== ZNF670 Zinc finger protein 670, Homo sapiens [Q9BS34] ==

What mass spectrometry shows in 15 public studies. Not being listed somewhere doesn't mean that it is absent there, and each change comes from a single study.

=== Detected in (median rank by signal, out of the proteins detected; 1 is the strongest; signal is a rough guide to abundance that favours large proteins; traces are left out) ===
- trophectoderm-like cells  rank 3300 of 8600 (1 study)
- SK-MEL-28 cells  rank 4200 of 11000 (1 study)
- THP-1 cells  rank 3100 of 5100 (2 studies, 2800 to 3400)
- Huh7 cells  rank 4700 of 10000 (2 studies, 3700 to 5600)
- NALM-6 cells  rank 5400 of 8100 (1 study)
- lymphoma cell lines  rank 6300 of 9100 (1 study)
- LS180 cells  rank 7000 of 11000 (1 study)

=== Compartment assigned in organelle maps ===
- nucleus  NCI-H1975 cells, NCI-H727 cells
- mitochondrion (UniProt gives nucleus)  NCI-H1568 cells

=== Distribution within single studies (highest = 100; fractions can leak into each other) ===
- HCC1599 cells 100, MDA-MB-453 cells 77, HCC2157 cells 77, MDA-MB-468 cells 66, down to MDA-MB-231 cells 49

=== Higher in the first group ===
- covalent PIN1 inhibitor CL41 vs DMSO [cultured human cells]: 1.3x (n=2)
- imatinib-resistant ImR vs parental K562, both drug-free [human K562 chronic myeloid leukemia cells and their imatinib-resistant derivative ImR]: 1.5x (n=4)
- large cell neuroendocrine carcinoma vs adenocarcinoma [early-stage non-small cell lung cancer tumours]: 1.6x (n=10)

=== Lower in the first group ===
- embryoid body differentiation vs undifferentiated stem cells [embryoid bodies differentiated from human HS980 embryonic stem cells vs human HS980 embryonic stem cells]: 1.3x (n=3)
- PHD2 and GSTP1 double knockout vs control [human HT29 colorectal cancer cells]: quantified only in Control (n=3)
- 10 mM FAC vs untreated [human Huh7 hepatoma cells]: 1.9x (n=4)
- 1 mM FAC with copper vs untreated [human Huh7 hepatoma cells]: 1.6x (n=4)
- 10 mM FAC with copper vs untreated [human Huh7 hepatoma cells]: 2.1x (n=4)
- day 1 vs day 0 of neuronal differentiation [H9 human embryonic stem cells differentiating into induced neurons by NGN2 induction]: 1.5x (n=2)
- day 2 vs day 0 of neuronal differentiation [H9 human embryonic stem cells differentiating into induced neurons by NGN2 induction]: 2.8x (n=2)
- day 4 vs day 0 of neuronal differentiation [H9 human embryonic stem cells differentiating into induced neurons by NGN2 induction]: 3.5x (n=2)
- day 6 vs day 0 of neuronal differentiation [H9 human embryonic stem cells differentiating into induced neurons by NGN2 induction]: 3.5x (n=2); this study has 3 more such comparisons